# PA0169 (GGDEF domain-containing protein), Pseudomonas aeruginosa

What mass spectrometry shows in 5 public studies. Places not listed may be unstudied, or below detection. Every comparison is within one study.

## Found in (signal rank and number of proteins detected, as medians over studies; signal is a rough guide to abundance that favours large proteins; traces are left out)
- cultured cells (Pseudomonas aeruginosa with Pseudomonas phage phiKZ) | rank 1500 of 3000 (2 studies, 870 to 2100)
- cultured cells | rank 1900 of 3300 (3 studies, 1500 to 2200)
- cultured cells (Pseudomonas aeruginosa with Pseudomonas phage WCHPA-P1) | rank 2100 of 3400 (1 study)